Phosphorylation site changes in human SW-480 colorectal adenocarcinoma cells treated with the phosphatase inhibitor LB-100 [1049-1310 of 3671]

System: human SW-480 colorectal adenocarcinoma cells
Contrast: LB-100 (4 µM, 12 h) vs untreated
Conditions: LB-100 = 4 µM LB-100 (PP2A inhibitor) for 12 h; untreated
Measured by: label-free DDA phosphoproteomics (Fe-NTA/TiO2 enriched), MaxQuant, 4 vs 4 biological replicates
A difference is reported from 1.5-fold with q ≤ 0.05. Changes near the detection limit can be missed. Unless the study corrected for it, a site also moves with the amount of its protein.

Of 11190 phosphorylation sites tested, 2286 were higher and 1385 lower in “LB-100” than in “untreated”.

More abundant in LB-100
SLBP T62 (Histone RNA hairpin-binding protein) [Q14493]	3.2x, q=0.0006
SNRPC S17 (U1 small nuclear ribonucleoprotein C) [P09234]	3.2x, q=5e-05
EIF4B S219 (Eukaryotic translation initiation factor 4B) [P23588]	3.2x, q=0.0001
DYNC1LI2 S391 (Cytoplasmic dynein 1 light intermediate chain 2) [O43237]	3.2x, q=0.002
FTSJ3 S688 (pre-rRNA 2'-O-ribose RNA methyltransferase FTSJ3) [Q8IY81]	3.2x, q=0.0003
AKAP12 S283 (A-kinase anchor protein 12) [Q02952]	3.2x, q=0.0002
ACACA S5 (Acetyl-CoA carboxylase 1) [Q13085]	3.2x, q=0.0006
PYM1 S64 (Partner of Y14 and mago) [Q9BRP8]	3.2x, q=0.005
MKI67 T2352 (Proliferation marker protein Ki-67) [P46013]	3.2x, q=0.0006
JUN S63 (Transcription factor Jun) [P05412]	3.2x, q=0.0007
MARCHF7 S300 (E3 ubiquitin-protein ligase MARCHF7) [Q9H992]	3.2x, q=0.02
AKAP12 S1331 (A-kinase anchor protein 12) [Q02952]	3.2x, q=5e-05
BCLAF3 S192 (BCLAF1 and THRAP3 family member 3) [A2AJT9]	3.2x, q=0.0001
MKI67 S235 (Proliferation marker protein Ki-67) [P46013]	3.2x, q=0.0007
SQSTM1 S207 (Sequestosome-1) [Q13501]	3.2x, q=0.0001
PDLIM1 S130 (PDZ and LIM domain protein 1) [O00151]	3.2x, q=0.0001
SLC4A1AP S90 (Kanadaptin) [Q9BWU0]	3.2x, q=5e-05
MKI67 S1815 (Proliferation marker protein Ki-67) [P46013]	3.2x, q=3e-05
PCM1 S56 (Pericentriolar material 1 protein) [Q15154]	3.2x, q=0.001
ZNF652 S380 (Zinc finger protein 652) [Q9Y2D9]	3.2x, q=0.0007
ARFGAP2 S432 (ADP-ribosylation factor GTPase-activating protein 2) [Q8N6H7]	3.2x, q=0.0002
MCM7 S678 (DNA replication licensing factor MCM7) [P33993]	3.2x, q=0.0003
LRRC41 T327 (Leucine-rich repeat-containing protein 41) [Q15345]	3.2x, q=0.002
MKI67 S2002 (Proliferation marker protein Ki-67) [P46013]	3.2x, q=4e-05
MKI67 S3253 (Proliferation marker protein Ki-67) [P46013]	3.2x, q=0.002
RABL6 S402 (Rab-like protein 6) [Q3YEC7]	3.2x, q=0.0006
KCTD5 S29 (BTB/POZ domain-containing protein KCTD5) [Q9NXV2]	3.2x, q=0.0003
CLASP1 S559 (CLIP-associating protein 1) [Q7Z460]	3.2x, q=0.003
NOLC1 T188 (Nucleolar and coiled-body phosphoprotein 1) [Q14978]	3.2x, q=0.0004
RPA1 S384 (Replication protein A 70 kDa DNA-binding subunit) [P27694]	3.2x, q=0.0001
MAPK3 T202 (Mitogen-activated protein kinase 3) [P27361]	3.2x, q=6e-05
RPS3 S209 (Small ribosomal subunit protein uS3) [P23396]	3.2x, q=0.004
PPP1R11 T109 (E3 ubiquitin-protein ligase PPP1R11) [O60927]	3.2x, q=0.0005
SMARCC2 T322 (SWI/SNF complex subunit SMARCC2) [Q8TAQ2]	3.2x, q=0.02
NOLC1 S508 (Nucleolar and coiled-body phosphoprotein 1) [Q14978]	3.2x, q=0.0003
VIRMA T1708 (Protein virilizer homolog) [Q69YN4]	3.2x, q=0.0003
KRT19 S292 (Keratin, type I cytoskeletal 19) [P08727]	3.2x, q=0.0004
REPIN1 S27 (DNA-binding protein REPIN1) [Q9BWE0]	3.2x, q=0.0002
TMPO T355 (Lamina-associated polypeptide 2, isoforms beta/gamma) [P42167]	3.2x, q=3e-05
AHNAK2 S842 (Protein AHNAK2) [Q8IVF2]	3.2x, q=9e-05
PPP1R13L S567 (RelA-associated inhibitor) [Q8WUF5]	3.2x, q=4e-05
MYO6 T405 (Unconventional myosin-VI) [Q9UM54]	3.2x, q=0.004
KRT18 S7 (Keratin, type I cytoskeletal 18) [P05783]	3.2x, q=0.0004
MISP S156 (Mitotic interactor and substrate of PLK1) [Q8IVT2]	3.1x, q=0.0003
DPYSL5 T514 (Dihydropyrimidinase-related protein 5) [Q9BPU6]	3.1x, q=0.0001
FTSJ3 T573 (pre-rRNA 2'-O-ribose RNA methyltransferase FTSJ3) [Q8IY81]	3.1x, q=0.0001
PTDSS1 S11 (Phosphatidylserine synthase 1) [P48651]	3.1x, q=0.0002
PYM1 S6 (Partner of Y14 and mago) [Q9BRP8]	3.1x, q=0.001
CSNK1D S331 (Casein kinase I isoform delta) [P48730]	3.1x, q=0.002
BAG3 S195 (BAG family molecular chaperone regulator 3) [O95817]	3.1x, q=0.0002
LARP7 S300 (La-related protein 7) [Q4G0J3]	3.1x, q=0.004
OXR1 T389 (Oxidation resistance protein 1) [Q8N573]	3.1x, q=0.002
LIMA1 S4 (LIM domain and actin-binding protein 1) [Q9UHB6]	3.1x, q=0.0008
ARHGAP29 S1185 (Rho GTPase-activating protein 29) [Q52LW3]	3.1x, q=0.005
PRRC2C S2143 (Protein PRRC2C) [Q9Y520]	3.1x, q=0.0003
ANKRD17 S1940 (Ankyrin repeat domain-containing protein 17) [O75179]	3.1x, q=0.01
ATXN2L S424 (Ataxin-2-like protein) [Q8WWM7]	3.1x, q=2e-05
MKI67 T2203 (Proliferation marker protein Ki-67) [P46013]	3.1x, q=0.0008
SZRD1 S37 (SUZ RNA-binding domain-containing) [Q7Z422]	3.1x, q=0.003
SSB S94 (Lupus La protein) [P05455]	3.1x, q=0.003
MKI67 S579 (Proliferation marker protein Ki-67) [P46013]	3.1x, q=0.0008
STMN1 S16 (Stathmin) [P16949]	3.1x, q=0.03
MYBBP1A S1290 (Myb-binding protein 1A) [Q9BQG0]	3.1x, q=0.0001
FYTTD1 S23 (UAP56-interacting factor) [Q96QD9]	3.1x, q=0.007
NUSAP1 T182 (Nucleolar and spindle-associated protein 1) [Q9BXS6]	3.1x, q=0.0002
KRT18 S34 (Keratin, type I cytoskeletal 18) [P05783]	3.1x, q=0.04
PPP1R13L S316 (RelA-associated inhibitor) [Q8WUF5]	3.1x, q=0.004
TPX2 T72 (Targeting protein for Xklp2) [Q9ULW0]	3.1x, q=0.0008
PABIR1 S62 (PPP2R1A-PPP2R2A-interacting phosphatase regulator 1) [Q96E09]	3.1x, q=0.002
HELLS S115 (Lymphoid-specific helicase) [Q9NRZ9]	3.1x, q=0.0002
EIF4EBP1 T10 (Eukaryotic translation initiation factor 4E-binding protein 1) [Q13541]	3.1x, q=0.02
UBR4 S362 (E3 ubiquitin-protein ligase UBR4) [Q5T4S7]	3.1x, q=9e-05
MARK3 S400 (MAP/microtubule affinity-regulating kinase 3) [P27448]	3.1x, q=7e-05
EXOC7 S283 (Exocyst complex component 7) [Q9UPT5]	3.1x, q=0.002
CAMSAP3 S1080 (Calmodulin-regulated spectrin-associated protein 3) [Q9P1Y5]	3.1x, q=0.002
DOK1 S269 (Docking protein 1) [Q99704]	3.1x, q=0.005
CAMSAP3 S554 (Calmodulin-regulated spectrin-associated protein 3) [Q9P1Y5]	3.1x, q=0.0002
RBM33 S233 (RNA-binding protein 33) [Q96EV2]	3.1x, q=0.0009
TTF1 S403 (Transcription termination factor 1) [Q15361]	3.1x, q=0.0009
VIM S56 (Vimentin) [P08670]	3.1x, q=0.01
RACGAP1 S628 (Rac GTPase-activating protein 1) [Q9H0H5]	3.1x, q=0.0005
CENPF S3083 (Centromere protein F) [P49454]	3.1x, q=0.0001
DYNC1LI1 S421 (Cytoplasmic dynein 1 light intermediate chain 1) [Q9Y6G9]	3.1x, q=3e-05
DSP S2207 (Desmoplakin) [P15924]	3.1x, q=0.004
RAPH1 T1153 (Ras-associated and pleckstrin homology domains-containing protein 1) [Q70E73]	3x, q=0.007
PCF11 S728 (Pre-mRNA cleavage complex 2 protein Pcf11) [O94913]	3x, q=0.003
ARHGEF12 S190 (Rho guanine nucleotide exchange factor 12) [Q9NZN5]	3x, q=0.0003
MAP1B S1852 (Microtubule-associated protein 1B) [P46821]	3x, q=0.0003
MKI67 T1801 (Proliferation marker protein Ki-67) [P46013]	3x, q=0.0001
SORBS3 S606 (Vinexin) [O60504]	3x, q=0.0003
PRKAR2A S58 (cAMP-dependent protein kinase type II-alpha regulatory subunit) [P13861]	3x, q=0.0008
PCM1 S1335 (Pericentriolar material 1 protein) [Q15154]	3x, q=0.03
SFPQ S283 (Splicing factor, proline- and glutamine-rich) [P23246]	3x, q=0.0004
GATAD2A S546 (Transcriptional repressor p66-alpha) [Q86YP4]	3x, q=7e-05
SGTB S297 (Small glutamine-rich tetratricopeptide repeat-containing protein beta) [Q96EQ0]	3x, q=0.001
SF3B2 S343 (Splicing factor 3B subunit 2) [Q13435]	3x, q=0.009
KMT2A S680 (Histone-lysine N-methyltransferase 2A) [Q03164]	3x, q=0.0001
DYNC1LI1 S398 (Cytoplasmic dynein 1 light intermediate chain 1) [Q9Y6G9]	3x, q=5e-05
MKI67 T2446 (Proliferation marker protein Ki-67) [P46013]	3x, q=0.0004
PPP1R13L S526 (RelA-associated inhibitor) [Q8WUF5]	3x, q=0.0003
RBM14 S161 (RNA-binding protein 14) [Q96PK6]	3x, q=0.001
EIF3E S399 (Eukaryotic translation initiation factor 3 subunit E) [P60228]	3x, q=0.0003
FOSL1 S101 (Fos-related antigen 1) [P15407]	3x, q=0.0003
TACC3 S71 (Transforming acidic coiled-coil-containing protein 3) [Q9Y6A5]	3x, q=3e-05
PARP1 S185 (Poly [ADP-ribose] polymerase 1) [P09874]	3x, q=0.004
TROAP S16 (Tastin) [Q12815]	3x, q=0.0003
STRN4 S342 (Striatin-4) [Q9NRL3]	3x, q=0.0004
NOLC1 T610 (Nucleolar and coiled-body phosphoprotein 1) [Q14978]	3x, q=4e-05
TUT7 T1414 (Terminal uridylyltransferase 7) [Q5VYS8]	3x, q=0.002
TRA2A S236 (Transformer-2 protein homolog alpha) [Q13595]	3x, q=0.001
FRMD8 S439 (FERM domain-containing protein 8) [Q9BZ67]	3x, q=0.01
AHNAK T4766 (Neuroblast differentiation-associated protein AHNAK) [Q09666]	3x, q=4e-05
SLX9 S203 (Ribosome biogenesis protein SLX9 homolog) [Q9NSI2]	3x, q=0.0001
DBNL S275 (Drebrin-like protein) [Q9UJU6]	3x, q=0.01
MKI67 S131 (Proliferation marker protein Ki-67) [P46013]	3x, q=0.03
SNX2 S277 (Sorting nexin-2) [O60749]	3x, q=0.0002
NCBP2 S13 (Nuclear cap-binding protein subunit 2) [P52298]	3x, q=0.0001
PFKFB2 S483 (6-phosphofructo-2-kinase/fructose-2,6-bisphosphatase 2) [O60825]	3x, q=3e-05
KLC2 S445 (Kinesin light chain 2) [Q9H0B6]	3x, q=0.0003
LMNA T416 (Prelamin-A/C) [P02545]	3x, q=0.005
DIAPH3 S1091 (Protein diaphanous homolog 3) [Q9NSV4]	3x, q=0.002
MISP T164 (Mitotic interactor and substrate of PLK1) [Q8IVT2]	3x, q=0.009
PRC1 T481 (Protein regulator of cytokinesis 1) [O43663]	3x, q=0.002
KRT18 S10 (Keratin, type I cytoskeletal 18) [P05783]	3x, q=0.0002
PFKFB2 S466 (6-phosphofructo-2-kinase/fructose-2,6-bisphosphatase 2) [O60825]	2.9x, q=0.0004
PRRC2C S779 (Protein PRRC2C) [Q9Y520]	2.9x, q=0.0003
EIF2S2 S67 (Eukaryotic translation initiation factor 2 subunit 2) [P20042]	2.9x, q=0.0003
PDS5B T1301 (Sister chromatid cohesion protein PDS5 homolog B) [Q9NTI5]	2.9x, q=0.03
VSIR S287 (V-type immunoglobulin domain-containing suppressor of T-cell activation) [Q9H7M9]	2.9x, q=0.006
CAMSAP2 S1019 (Calmodulin-regulated spectrin-associated protein 2) [Q08AD1]	2.9x, q=9e-05
EIF3C S909 (Eukaryotic translation initiation factor 3 subunit C) [Q99613]	2.9x, q=0.0008

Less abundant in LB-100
U2SURP S930 and/or S932 and/or S934 (U2 snRNP-associated SURP motif-containing protein) [O15042]	1.9x, q=0.03
DOT1L S902 (Histone-lysine N-methyltransferase, H3 lysine-79 specific) [Q8TEK3]	1.9x, q=0.01
PBRM1 S987 (Protein polybromo-1) [Q86U86]	1.9x, q=0.003
RANBP2/RGPD4 T2293 (E3 SUMO-protein ligase RanBP2) [P49792]	1.9x, q=0.0006
RBBP8 T315 (DNA endonuclease RBBP8) [Q99708]	1.9x, q=0.002
SUPT16H S982 (FACT complex subunit SPT16) [Q9Y5B9]	1.9x, q=0.02
SRRM1 S756 (Serine/arginine repetitive matrix protein 1) [Q8IYB3]	1.9x, q=0.003
EPB41L1 S75 (Band 4.1-like protein 1) [Q9H4G0]	1.9x, q=0.002
ATRX S677 (Transcriptional regulator ATRX) [P46100]	1.9x, q=0.0004
ZDHHC8 S526 (Palmitoyltransferase ZDHHC8) [Q9ULC8]	1.9x, q=0.006
AHNAK S5782 (Neuroblast differentiation-associated protein AHNAK) [Q09666]	1.9x, q=0.006
PTOV1 S36 (Prostate tumor-overexpressed gene 1 protein) [Q86YD1]	1.9x, q=0.005
SNRNP200 S225 (U5 small nuclear ribonucleoprotein 200 kDa helicase) [O75643]	1.9x, q=0.0009
PPIG T748 (Peptidyl-prolyl cis-trans isomerase G) [Q13427]	1.9x, q=0.01
DDX51 S83 (ATP-dependent RNA helicase DDX51) [Q8N8A6]	1.9x, q=0.02
PKP4 S337 (Plakophilin-4) [Q99569]	1.9x, q=0.004
RCC2 S51 (Protein RCC2) [Q9P258]	1.9x, q=0.02
CAV1 S37 (Caveolin-1) [Q03135]	1.9x, q=0.002
MPHOSPH6 S110 (M-phase phosphoprotein 6) [Q99547]	1.9x, q=0.03
C1orf21 S115 (Uncharacterized protein C1orf21) [Q9H246]	1.9x, q=0.01
LAMTOR1 S98 (Ragulator complex protein LAMTOR1) [Q6IAA8]	1.9x, q=0.0003
HTATSF1 S702 (17S U2 SnRNP complex component HTATSF1) [O43719]	1.9x, q=0.0009
HMGA2 S105 (High mobility group protein HMGI-C) [P52926]	1.9x, q=0.007
RGPD3/RGPD5/RANBP2/… S1275 (RanBP2-like and GRIP domain-containing protein 3) [A6NKT7]	1.9x, q=0.006
SIPA1L3 S1544 (Signal-induced proliferation-associated 1-like protein 3) [O60292]	1.9x, q=0.001
SRRM1 T205 (Serine/arginine repetitive matrix protein 1) [Q8IYB3]	1.9x, q=0.009
SRRM2 S912 (Serine/arginine repetitive matrix protein 2) [Q9UQ35]	1.9x, q=0.008
ZC3H13 S875 (Zinc finger CCCH domain-containing protein 13) [Q5T200]	1.9x, q=0.0008
FAM53C S255 (Protein FAM53C) [Q9NYF3]	1.9x, q=0.006
CCDC86 S91 (Coiled-coil domain-containing protein 86) [Q9H6F5]	1.9x, q=0.0001
MFAP1 S53 (Microfibrillar-associated protein 1) [P55081]	1.9x, q=0.002
HMGA2 S101 (High mobility group protein HMGI-C) [P52926]	1.9x, q=0.02
ZC3HC1 S370 (Zinc finger C3HC-type protein 1) [Q86WB0]	1.9x, q=0.001
LARP7 S261 (La-related protein 7) [Q4G0J3]	1.9x, q=0.01
EPS8 S659 (Epidermal growth factor receptor kinase substrate 8) [Q12929]	1.9x, q=0.03
ZDHHC18 S19 (Palmitoyltransferase ZDHHC18) [Q9NUE0]	1.9x, q=0.003
AAAS S495 (Aladin) [Q9NRG9]	1.9x, q=0.0007
ZC3H18 S117 (Zinc finger CCCH domain-containing protein 18) [Q86VM9]	1.9x, q=0.02
ZMYND8 S432 (MYND-type zinc finger-containing chromatin reader ZMYND8) [Q9ULU4]	1.9x, q=0.02
RBM15B S609 (Putative RNA-binding protein 15B) [Q8NDT2]	1.9x, q=0.04
PDS5B S1358 (Sister chromatid cohesion protein PDS5 homolog B) [Q9NTI5]	1.9x, q=0.0001
ZMYND8 S547 (MYND-type zinc finger-containing chromatin reader ZMYND8) [Q9ULU4]	1.9x, q=0.002
MSH6 S252 (DNA mismatch repair protein Msh6) [P52701]	1.9x, q=0.004
SCAF11 S338 (Protein SCAF11) [Q99590]	1.9x, q=0.002
ILKAP S13 (Integrin-linked kinase-associated serine/threonine phosphatase 2C) [Q9H0C8]	1.9x, q=0.01
ATAD5 S356 (ATPase family AAA domain-containing protein 5) [Q96QE3]	1.9x, q=0.002
TP53BP1 S1113 (TP53-binding protein 1) [Q12888]	1.9x, q=0.05
H2BC12/H2BC21/H2BC14 S57 (Histone H2B type 1-K) [O60814]	1.9x, q=0.02
CLK4 S136 (Dual specificity protein kinase CLK4) [Q9HAZ1]	1.9x, q=0.009
SMARCC2 S286 (SWI/SNF complex subunit SMARCC2) [Q8TAQ2]	1.9x, q=0.002
TFAM S195 (Transcription factor A, mitochondrial) [Q00059]	1.9x, q=0.01
CEP78 S325 (Centrosomal protein of 78 kDa) [Q5JTW2]	1.9x, q=0.004
RERE S600 (Arginine-glutamic acid dipeptide repeats protein) [Q9P2R6]	1.9x, q=0.001
PKP4 S231 (Plakophilin-4) [Q99569]	1.9x, q=0.005
H4C1 T74 (Histone H4) [P62805]	1.9x, q=0.02
KMT2E S837 (Inactive histone-lysine N-methyltransferase 2E) [Q8IZD2]	1.9x, q=0.004
SCAF11 S802 (Protein SCAF11) [Q99590]	1.9x, q=0.0009
SHROOM3 S1221 (Protein Shroom3) [Q8TF72]	1.9x, q=0.0002
PDCL S296 (Phosducin-like protein) [Q13371]	1.9x, q=0.0006
PRKAR1B S3 (cAMP-dependent protein kinase type I-beta regulatory subunit) [P31321]	1.9x, q=0.01
TERF1 S11 (Telomeric repeat-binding factor 1) [P54274]	1.9x, q=0.001
TGFBR2 S548 (TGF-beta receptor type-2) [P37173]	1.9x, q=0.003
USP1 S313 (Ubiquitin carboxyl-terminal hydrolase 1) [O94782]	1.9x, q=0.003
SEC62 S335 (Translocation protein SEC62) [Q99442]	1.9x, q=0.002
SF3B1 T296 (Splicing factor 3B subunit 1) [O75533]	1.9x, q=0.02
JADE1 S743 (Protein Jade-1) [Q6IE81]	1.9x, q=0.007
FOXK2 S373 (Forkhead box protein K2) [Q01167]	1.9x, q=0.03
NFIB S328 (Nuclear factor 1 B-type) [O00712]	1.8x, q=0.05
PCM1 S69 (Pericentriolar material 1 protein) [Q15154]	1.8x, q=0.004
NCOR2 S2046 (Nuclear receptor corepressor 2) [Q9Y618]	1.8x, q=0.03
HMGN1 S86 (Non-histone chromosomal protein HMG-14) [P05114]	1.8x, q=0.01
ACIN1 S655 (Apoptotic chromatin condensation inducer in the nucleus) [Q9UKV3]	1.8x, q=0.0006
POLR1D S104 (Protein POLR1D, isoform 2) [P0DPB5]	1.8x, q=0.0004
PDHA1 S300 (Pyruvate dehydrogenase E1 component subunit alpha, somatic form, mitochondrial) [P08559]	1.8x, q=0.003
RAI1 S1358 (Retinoic acid-induced protein 1) [Q7Z5J4]	1.8x, q=0.03
ATAD2 S327 (ATPase family AAA domain-containing protein 2) [Q6PL18]	1.8x, q=0.001
GPRIN1 S704 (G protein-regulated inducer of neurite outgrowth 1) [Q7Z2K8]	1.8x, q=0.04
MYO18A S2043 (Unconventional myosin-XVIIIa) [Q92614]	1.8x, q=0.001
NCL S145 (Nucleolin) [P19338]	1.8x, q=0.002
NOL8 S365 (Nucleolar protein 8) [Q76FK4]	1.8x, q=0.01
RUNX1 S21 (Runt-related transcription factor 1) [Q01196]	1.8x, q=0.02
C2CD2L S660 (Phospholipid transfer protein C2CD2L) [O14523]	1.8x, q=0.05
CASP8AP2 S567 (CASP8-associated protein 2) [Q9UKL3]	1.8x, q=0.002
EPB41 S555 (Protein 4.1) [P11171]	1.8x, q=0.02
RPRD2 S374 (Regulation of nuclear pre-mRNA domain-containing protein 2) [Q5VT52]	1.8x, q=0.0008
PPM1H S118 (Protein phosphatase 1H) [Q9ULR3]	1.8x, q=0.007
LMO7 S246 (LIM domain only protein 7) [Q8WWI1]	1.8x, q=0.004
CDKN3 S69 (Cyclin-dependent kinase inhibitor 3) [Q16667]	1.8x, q=0.03
SCRIB S688 and/or T689 (Protein scribble homolog) [Q14160]	1.8x, q=0.003
PHRF1 S867 (PHD and RING finger domain-containing protein 1) [Q9P1Y6]	1.8x, q=0.0006
SRRM1 S209 (Serine/arginine repetitive matrix protein 1) [Q8IYB3]	1.8x, q=0.009
PML S38 (Protein PML) [P29590]	1.8x, q=0.04
RBM15B S265 (Putative RNA-binding protein 15B) [Q8NDT2]	1.8x, q=0.001
ETV3 S245 (ETS translocation variant 3) [P41162]	1.8x, q=0.0004
MATR3 S598 (Matrin-3) [P43243]	1.8x, q=0.01
SLC1A5 S493 (Neutral amino acid transporter B(0)) [Q15758]	1.8x, q=0.001
MEAF6 S118 (Chromatin modification-related protein MEAF6) [Q9HAF1]	1.8x, q=0.03
ATAD5 S86 (ATPase family AAA domain-containing protein 5) [Q96QE3]	1.8x, q=0.004
AXIN2 S573 (Axin-2) [Q9Y2T1]	1.8x, q=0.03
ZC3H18 S67 and/or S74 (Zinc finger CCCH domain-containing protein 18) [Q86VM9]	1.8x, q=0.0006
ZMYM3 S774 (Zinc finger MYM-type protein 3) [Q14202]	1.8x, q=0.003
ETV3 S250 (ETS translocation variant 3) [P41162]	1.8x, q=0.002
MPZL1 S210 (Myelin protein zero-like protein 1) [O95297]	1.8x, q=0.002
SPTBN1 S2169 (Spectrin beta chain, non-erythrocytic 1) [Q01082]	1.8x, q=0.0006
RETREG3 S313 (Reticulophagy regulator 3) [Q86VR2]	1.8x, q=0.005
SRRM1 S874 (Serine/arginine repetitive matrix protein 1) [Q8IYB3]	1.8x, q=0.0006
RERE S53 and/or S56 (Arginine-glutamic acid dipeptide repeats protein) [Q9P2R6]	1.8x, q=0.05
PHRF1 S1124 (PHD and RING finger domain-containing protein 1) [Q9P1Y6]	1.8x, q=0.0005
STARD13 S389 (StAR-related lipid transfer protein 13) [Q9Y3M8]	1.8x, q=0.05
NBAS S475 (NBAS subunit of NRZ tethering complex) [A2RRP1]	1.8x, q=0.02
ITPRID2 S92 (Protein ITPRID2) [P28290]	1.8x, q=0.007
CTNND1 S349 (Catenin delta-1) [O60716]	1.8x, q=0.0005
SAFB S601 (Scaffold attachment factor B1) [Q15424]	1.8x, q=0.0008
SORBS2 S302 (Sorbin and SH3 domain-containing protein 2) [O94875]	1.8x, q=0.007
THRAP3 S698 (Thyroid hormone receptor-associated protein 3) [Q9Y2W1]	1.8x, q=0.02
NRDE2 S63 and/or S65 and/or S66 (Nuclear exosome regulator NRDE2) [Q9H7Z3]	1.8x, q=0.04
CHERP S695 (Calcium homeostasis endoplasmic reticulum protein) [Q8IWX8]	1.8x, q=0.004
SPINDOC S308 (Spindlin interactor and repressor of chromatin-binding protein) [Q9BUA3]	1.8x, q=0.0005
SHROOM2 S974 (Protein Shroom2) [Q13796]	1.8x, q=0.02
SRRM2 S1382 (Serine/arginine repetitive matrix protein 2) [Q9UQ35]	1.8x, q=0.05
RRP36 S73 (Ribosomal RNA processing protein 36 homolog) [Q96EU6]	1.8x, q=0.0006
ICE2 S418 (Little elongation complex subunit 2) [Q659A1]	1.8x, q=0.005
ZC3H13 S877 (Zinc finger CCCH domain-containing protein 13) [Q5T200]	1.8x, q=0.005
MEAF6 S122 (Chromatin modification-related protein MEAF6) [Q9HAF1]	1.8x, q=0.03
IWS1 S400 (Protein IWS1 homolog) [Q96ST2]	1.8x, q=0.006
PIEZO1 S1621 (Piezo-type mechanosensitive ion channel component 1) [Q92508]	1.8x, q=0.0007
NCOR2 S2223 (Nuclear receptor corepressor 2) [Q9Y618]	1.8x, q=0.005
CPSF4 S212 (Cleavage and polyadenylation specificity factor subunit 4) [O95639]	1.8x, q=0.02
POLR2A T1877 (DNA-directed RNA polymerase II subunit RPB1) [P24928]	1.8x, q=0.05
NPDC1 S229 (Neural proliferation differentiation and control protein 1) [Q9NQX5]	1.8x, q=0.03
SCAF11 S880 (Protein SCAF11) [Q99590]	1.8x, q=0.01